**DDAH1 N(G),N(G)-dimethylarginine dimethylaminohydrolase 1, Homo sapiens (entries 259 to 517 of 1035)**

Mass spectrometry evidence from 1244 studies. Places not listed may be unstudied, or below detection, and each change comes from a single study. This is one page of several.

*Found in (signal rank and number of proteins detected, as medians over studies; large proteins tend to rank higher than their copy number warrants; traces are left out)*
spleen  rank 770 of 3200 (1 study)
PC-3 cells  rank 1000 of 5800 (10 studies, middle half 800 to 1200)
LNCaP AI cells  rank 1100 of 6700 (1 study)
iPSC-derived neuronal cells  rank 1200 of 7600 (1 study)
inner limiting membrane  rank 350 of 670 (1 study)
dermal interstitial fluid  rank 490 of 1300 (1 study)
low-grade serous ovarian carcinoma cell lines  rank 1000 of 5500 (1 study)
HepaRG cells  rank 640 of 2200 (3 studies, 600 to 670)
interventricular septum  rank 1000 of 5400 (1 study)
HepG2 cells  rank 1000 of 5800 (21 studies, middle half 910 to 1500)
ovarian carcinoma  rank 920 of 4400 (1 study)
trophoblast stem cells  rank 910 of 4400 (1 study)
gastric cancer cell lines  rank 1200 of 7500 (1 study)
OECM-1 cells  rank 1100 of 6700 (1 study)
nasal epithelium ALI culture (Homo sapiens with Severe acute respiratory syndrome coronavirus 2)  rank 910 of 4300 (1 study)
H1299 cells  rank 1200 of 7300 (3 studies, 1100 to 2000)
nasal mucosa  rank 690 of 2400 (2 studies, 600 to 780)
nasal secretions  rank 520 of 1400 (1 study)
Hep3B2.1-7 cells  rank 1100 of 6600 (1 study)
pancreatic cancer cells  rank 1200 of 7000 (2 studies, 1100 to 1300)
PSN1 cells  rank 1300 of 8900 (1 study)
mesangial cells  rank 1200 of 6800 (1 study)
neurons  rank 1100 of 5800 (1 study)
RPE1 cells  rank 790 of 3000 (5 studies, 520 to 1200)
type 2 skeletal muscle fibers  rank 630 of 1900 (1 study)
peripheral nerve  rank 300 of 450 (1 study)
double-positive cells  rank 1100 of 5800 (1 study)
NCI-H838 cells  rank 820 of 3100 (1 study)
sperm  rank 870 of 3500 (6 studies, 400 to 3600)
MFM223 and MDA-MB-231 cells  rank 1200 of 6900 (1 study)
Caco-2 cells  rank 1000 of 4900 (6 studies, 330 to 1900)
H460 cells  rank 820 of 3000 (1 study)
terminal ileum  rank 580 of 1500 (1 study)
HUVEC-CS cells  rank 1200 of 5900 (1 study)
alveolar type 2 epithelial cells  rank 770 of 2600 (1 study)
follicular fluid  rank 480 of 980 (1 study)
epithelium overlying fibroblastic foci  rank 770 of 2500 (1 study)
podocytes  rank 760 of 2400 (1 study)
SK-N-BE(2) cells  rank 1200 of 6600 (2 studies, 970 to 1500)
MDA-MB-231 cells  rank 1000 of 4300 (36 studies, middle half 780 to 1200)
tear fluid and conjunctival cells  rank 510 of 1100 (1 study)
glioblastoma stem cells  rank 900 of 3400 (1 study)
AC16 cells (Homo sapiens with Severe acute respiratory syndrome coronavirus 2)  rank 1000 of 4400 (1 study)
EBC-1 cells  rank 1100 of 5000 (2 studies, 650 to 1500)
dermal fibroblasts  rank 1100 of 5300 (10 studies, middle half 810 to 1300)
cholangiocytes  rank 1300 of 7500 (1 study)
prostate cancer cells  rank 1400 of 8400 (2 studies, 750 to 2100)
GAMG cells  rank 1300 of 7000 (2 studies, 970 to 1600)
DLD-1 cells  rank 1000 of 4200 (8 studies, middle half 890 to 1100)
KYSE-270 cells  rank 1400 of 8300 (1 study)
duodenum  rank 570 of 1300 (2 studies, 450 to 700)
adipose-derived stem cells  rank 870 of 3100 (1 study)
Huh1 cells  rank 1200 of 5900 (2 studies, 790 to 1600)
coronary artery endothelial cells  rank 980 of 3900 (4 studies, 910 to 1100)
bone marrow plasma cells  rank 840 of 2800 (1 study)
SK-N-BE(2)-C cells  rank 1100 of 4700 (1 study)
KCNR cells  rank 1500 of 8700 (1 study)
urothelial cells (Homo sapiens with BK polyomavirus)  rank 1400 of 7500 (1 study)
RKO cells  rank 1100 of 5200 (9 studies, middle half 880 to 1600)
breast  rank 1000 of 4200 (4 studies, 800 to 1400)
MRC-5 cells (Homo sapiens with Simian adenovirus Y25 with Severe acute respiratory syndrome coronavirus 2)  rank 1200 of 5900 (1 study)
pancreatic stellate cells  rank 1000 of 4200 (1 study)
prostate tumor xenograft  rank 620 of 1500 (1 study)
occipital artery  rank 1000 of 4200 (1 study)
MRC-5 cells  rank 1100 of 4700 (2 studies, 1000 to 1200)
pancreatic duct-like organoids  rank 1200 of 5200 (2 studies, 1000 to 1300)
aortic valve  rank 1000 of 3800 (1 study)
endothelial cells  rank 1100 of 4300 (1 study)
KM12 cells  rank 1200 of 5500 (2 studies, 1100 to 1300)
thyroid  rank 720 of 1900 (3 studies, 670 to 1200)
astrocytes  rank 1000 of 4000 (3 studies, 840 to 2000)
HUVEC  rank 1300 of 6300 (6 studies, 420 to 1900)
cardiac endothelial cells  rank 1500 of 8400 (1 study)
3D intestinal model  rank 540 of 1100 (1 study)
brain microvascular endothelial cells  rank 1200 of 4900 (5 studies, 1000 to 1300)
pancreatic tumor stroma  rank 730 of 1900 (1 study)
Huh-7 Lunet cells  rank 860 of 2700 (1 study)
BT-474 cells  rank 1300 of 5800 (4 studies, 1200 to 2300)
tear fluid  rank 860 of 2700 (6 studies, 670 to 1300)
urothelial cells  rank 1400 of 7500 (1 study)
fibroblasts (Homo sapiens with human cytomegalovirus)  rank 1400 of 6600 (1 study)
blood outgrowth endothelial cells  rank 1500 of 8300 (1 study)
urine  rank 770 of 2100 (6 studies, 610 to 890)
lymph node perfusate  rank 640 of 1500 (1 study)
HPAF-II cells  rank 870 of 2700 (3 studies, 700 to 930)
testicular peritubular cells  rank 850 of 2600 (2 studies, 480 to 1200)
brainstem organoids  rank 920 of 3000 (1 study)
Tig120 fibroblasts  rank 990 of 3500 (1 study)
MIA PaCa-2 cells  rank 1200 of 5200 (12 studies, middle half 1100 to 2000)
brain endothelial cells  rank 1600 of 8500 (1 study)
BLM cells  rank 1500 of 7700 (1 study)
NCI-H1568 cells  rank 1400 of 7200 (1 study)
aortic endothelial cells  rank 1300 of 6100 (2 studies, 1100 to 1600)
NUGC cells  rank 800 of 2200 (1 study)
lung microvascular endothelial cells  rank 1200 of 4600 (1 study)
alveoli  rank 640 of 1400 (1 study)
HCC1937 cells  rank 1100 of 4100 (1 study)
RMG-1 cells  rank 870 of 2500 (1 study)
HEK293 cells  rank 1300 of 5900 (48 studies, middle half 1000 to 1600)
valve interstitial cells  rank 1500 of 7600 (1 study)
skin tumor  rank 1400 of 6500 (1 study)
Calu-3 cells  rank 1500 of 7400 (2 studies, 1100 to 1900)
neural stem cells  rank 1600 of 8400 (2 studies, 1100 to 2100)
granulosa cells  rank 1100 of 4000 (4 studies, 600 to 1500)
EA.hy926 cells  rank 1600 of 7900 (2 studies, 1300 to 1800)
HCC38 cells  rank 540 of 960 (1 study)
Ishikawa cells  rank 1300 of 5400 (2 studies, 650 to 1900)
H226 cells  rank 980 of 3100 (1 study)
placenta  rank 880 of 2500 (1 study)
colon cancer cells  rank 1400 of 6100 (1 study)
hCMEC/D3 cells  rank 1300 of 5500 (2 studies, 1000 to 1600)
A431 cells  rank 1400 of 6200 (4 studies, 490 to 4600)
fibroblasts (Homo sapiens with Human betaherpesvirus 5)  rank 1500 of 6900 (1 study)
MDA-MB-415 cells  rank 1100 of 4000 (1 study)
3D intestinal model (Homo sapiens with Entamoeba histolytica)  rank 630 of 1200 (1 study)
myotubes  rank 1200 of 4800 (1 study)
mitral valve  rank 970 of 3000 (1 study)
BJ-5ta cells  rank 1400 of 6400 (1 study)
skull bone marrow  rank 1200 of 4300 (1 study)
liver endothelial cells  rank 1700 of 8400 (1 study)
bladder cancer cell lines  rank 1300 of 4900 (1 study)
CHLA-266 cells  rank 950 of 2700 (1 study)
BJ fibroblasts  rank 910 of 2500 (1 study)
PNT1A cells  rank 1300 of 5300 (1 study)
urinary bladder  rank 1000 of 3100 (2 studies, 980 to 1000)
kidney endothelial cells  rank 1700 of 8500 (1 study)
IMR-90 cells  rank 1600 of 7500 (1 study)
HMC3 cells  rank 1700 of 8100 (2 studies, 1500 to 1800)
luminal progenitor cells  rank 1400 of 5800 (1 study)
cultured adipocytes  rank 1400 of 6000 (1 study)
synovial membrane  rank 1500 of 7000 (1 study)
left atrium  rank 1300 of 5300 (1 study)
HD-MB03 cells  rank 1200 of 4300 (2 studies, 550 to 1900)
TT cells  rank 1700 of 8100 (1 study)
femoral artery  rank 1100 of 3600 (1 study)
proximal colon  rank 740 of 1600 (1 study)
MKN cells  rank 880 of 2200 (1 study)
lung endothelial cells  rank 1700 of 8500 (1 study)
muscle-tendon tissue  rank 1000 of 3000 (1 study)
low-grade serous ovarian cancer cells  rank 1100 of 3400 (1 study)
endometrial stromal cells  rank 680 of 1300 (1 study)
HPAC cells  rank 930 of 2400 (3 studies, 800 to 1100)
LNCaP cells  rank 1500 of 6000 (7 studies, 740 to 2500)
HT-1080 cells  rank 1400 of 5000 (5 studies, 580 to 1600)
HCT-15 cells  rank 1500 of 5900 (2 studies, 1300 to 1600)
brown adipocytes  rank 1100 of 3100 (1 study)
induced pluripotent stem cells  rank 1600 of 7300 (17 studies, middle half 1200 to 2600)
testis  rank 1200 of 3900 (2 studies, 770 to 1600)
1321N1 cells  rank 2000 of 11000 (1 study)
IMR-32 cells  rank 1100 of 3200 (1 study)
umbilical vein endothelial cells  rank 1200 of 4100 (6 studies, 520 to 1400)
Hs 766T cells  rank 950 of 2400 (2 studies, 850 to 1100)
pancreatic stroma  rank 870 of 2000 (1 study)
mobilized peripheral blood CD34+ cells  rank 1800 of 8300 (1 study)
iPSC-derived cardiomyocytes  rank 1500 of 6000 (5 studies, 660 to 3800)
HFFF-TERT fibroblasts (Homo sapiens with Human betaherpesvirus 5)  rank 1600 of 7000 (2 studies, 1500 to 1800)
SK-MEL-2 cells  rank 1600 of 6600 (1 study)
thrombus  rank 950 of 2300 (1 study)
DKFZ-BT66 cells  rank 1500 of 5700 (1 study)
myoblasts  rank 1100 of 3400 (1 study)
cortical plate  rank 1000 of 2600 (1 study)
HAP1 cells  rank 1700 of 7100 (11 studies, middle half 790 to 2100)
myoblasts (Homo sapiens with Zika virus)  rank 1100 of 3300 (1 study)
left ventricle  rank 1500 of 5600 (4 studies, 440 to 4000)
BEAS-2B cells  rank 1400 of 5100 (2 studies, 1400 to 1500)
skeletal muscle fibers  rank 960 of 2300 (6 studies, 550 to 1400)
HaCaT cells  rank 1500 of 5800 (5 studies, 1000 to 2000)
BT-20 cells  rank 1600 of 6000 (2 studies, 880 to 2200)
ileal surface epithelium  rank 650 of 1100 (1 study)
NCM460 cells  rank 740 of 1300 (1 study)
SK-BR-3 cells  rank 1500 of 5600 (3 studies, 210 to 2100)
foreskin fibroblasts  rank 1100 of 3000 (3 studies, 1000 to 1700)
heart left ventricle  rank 1700 of 6800 (2 studies, 1500 to 1800)
lung adenocarcinoma cells  rank 1700 of 7100 (2 studies, 1200 to 2200)
fibroblasts  rank 1700 of 6800 (5 studies, 1200 to 3100)
SW620 cells  rank 1700 of 6700 (4 studies, 1400 to 3800)
right atrium  rank 1500 of 5200 (2 studies, 1400 to 1500)
pluripotent stem cell-derived neurons  rank 1300 of 4100 (1 study)
H4 neuroglioma cells  rank 1200 of 3500 (1 study)
SK-OV-3 cells  rank 1200 of 3300 (2 studies, 860 to 1500)
NBL-S cells  rank 1300 of 3900 (1 study)
HFFF2 cells (Homo sapiens with Human betaherpesvirus 5)  rank 1700 of 6800 (1 study)
skin  rank 1200 of 3400 (7 studies, 640 to 2700)
DKFZ-BT40 cells  rank 1600 of 5600 (1 study)
soleus muscle  rank 1400 of 4700 (2 studies, 970 to 1900)
kidney tubular epithelial cells  rank 2000 of 9200 (1 study)
MDA-MB-231-LM2 cells  rank 1600 of 5600 (1 study)
SNU-423 cells  rank 1700 of 6600 (1 study)
Patu-T cells  rank 1100 of 2800 (1 study)
endometrium  rank 1300 of 4000 (1 study)
blastocyst  rank 1600 of 5800 (1 study)
type 1 skeletal muscle fibers  rank 920 of 1900 (1 study)
RPTEC/TERT1 cells  rank 1200 of 3300 (2 studies, 1100 to 1300)
skeletal muscle myotubes  rank 1200 of 3400 (2 studies, 1000 to 1400)
SW480 cells  rank 1700 of 6700 (8 studies, middle half 870 to 2100)
JHOC-5 cells  rank 1800 of 6900 (2 studies, 740 to 2800)
A2780 cells  rank 1700 of 6100 (4 studies, 1100 to 4200)
GP2d cells  rank 1700 of 6200 (1 study)
aortic smooth muscle cells  rank 1600 of 5300 (1 study)
HEK293T cells (Homo sapiens with Severe acute respiratory syndrome coronavirus 2)  rank 1600 of 5200 (1 study)
fibroblastic foci  rank 970 of 2000 (2 studies, 820 to 1100)
D283 Med cells  rank 2100 of 9600 (1 study)
HL-60 cells  rank 1600 of 5500 (2 studies, 710 to 2500)
seminal vesicle  rank 930 of 1800 (1 study)
SGBS preadipocytes  rank 1100 of 2600 (1 study)
cardiac organoids  rank 1600 of 5200 (2 studies, 1400 to 1700)
HFF-1 cells (Homo sapiens with Human betaherpesvirus 5)  rank 1500 of 5100 (1 study)
SU.86.86 cells  rank 1900 of 7900 (1 study)
BT40 cells  rank 1500 of 4600 (1 study)
CFPAC-1 cells  rank 1000 of 2200 (2 studies, 970 to 1100)
HFFF-TERT fibroblasts  rank 1800 of 6900 (2 studies, 1000 to 2600)
iPSC-derived neural cells  rank 2000 of 8300 (1 study)
placenta barrier model  rank 1800 of 7000 (1 study)
SK-N-BE(2) cells (Homo sapiens with Human alphaherpesvirus 3)  rank 1700 of 5600 (1 study)
Capan-2 cells  rank 1100 of 2400 (3 studies, 980 to 1500)
liver sinusoidal endothelial cells  rank 1800 of 6800 (1 study)
visceral adipose tissue  rank 1000 of 2000 (2 studies, 880 to 1100)
bronchial epithelial cells  rank 1400 of 3700 (1 study)
embryoid bodies  rank 1900 of 7200 (1 study)
HFFF-TERT fibroblasts (Homo sapiens with Vaccinia virus)  rank 1900 of 6900 (2 studies, 1100 to 2700)
Ewing sarcoma xenograft tumors (Homo sapiens with Mus musculus)  rank 1700 of 5600 (1 study)
HFF-1 cells  rank 1500 of 4700 (4 studies, 1000 to 1800)
T47D cells  rank 1500 of 4300 (8 studies, middle half 1300 to 1900)
epidermis  rank 1200 of 2600 (1 study)
astrocytes (Homo sapiens with Human immunodeficiency virus 1 with Severe acute respiratory syndrome coronavirus 2)  rank 1700 of 5600 (1 study)
NCI-H292 cells  rank 1800 of 6000 (1 study)
KG-1 cells  rank 1800 of 6000 (1 study)
teratoma  rank 1300 of 3400 (1 study)
left ventricle myocardium  rank 1200 of 2700 (2 studies, 900 to 1500)
HEK293T cells  rank 1700 of 5500 (42 studies, middle half 1200 to 2400)
RD cells  rank 2000 of 7700 (2 studies, 1300 to 2800)
PL45 cells  rank 1200 of 2500 (1 study)
astrocytes (Homo sapiens with Severe acute respiratory syndrome coronavirus 2)  rank 1700 of 5600 (1 study)
breast tumor  rank 1500 of 3900 (6 studies, 560 to 2100)
SK-HEP-1 cells  rank 1400 of 3600 (1 study)
olfactory mucosa  rank 1300 of 3300 (1 study)
Expi293F cells  rank 1400 of 3400 (1 study)
LM3 cells  rank 1700 of 5300 (1 study)
SCaBER cells  rank 1700 of 5400 (1 study)
GSC456 glioblastoma stem cells  rank 2000 of 7000 (1 study)
AC16 cells  rank 1900 of 6500 (2 studies, 1100 to 2700)
lentoid bodies  rank 2200 of 8700 (1 study)
LPS141 cells  rank 1900 of 6600 (1 study)
HaCaT cells (Homo sapiens with Human alphaherpesvirus 1)  rank 1800 of 5800 (1 study)
HFFF2 cells  rank 2000 of 6700 (1 study)
ACHN cells  rank 1400 of 3400 (1 study)
MEG-01 cells  rank 2100 of 7300 (2 studies, 1800 to 2300)
distal colon  rank 960 of 1600 (1 study)
heart  rank 1400 of 3500 (4 studies, 1100 to 1600)
HK-2 cells  rank 1600 of 4600 (2 studies, 1200 to 2100)
mesenchymal stem cells  rank 2000 of 6900 (2 studies, 1900 to 2200)
OCI-AML5 cells  rank 1900 of 5900 (1 study)
bone marrow mesenchymal stromal cells  rank 1700 of 4800 (2 studies, 960 to 2400)
cervical squamous cell carcinoma cells  rank 1900 of 6300 (1 study)
A1847 cells  rank 1600 of 4400 (1 study)
Huh7 cells (Homo sapiens with Severe acute respiratory syndrome coronavirus 2)  rank 1900 of 5900 (2 studies, 1200 to 2600)
MDA-MB-468 cells  rank 1800 of 5600 (5 studies, 1300 to 2600)
MAST109 cells  rank 2300 of 8700 (1 study)
LNCaP-abl cells  rank 1100 of 1900 (1 study)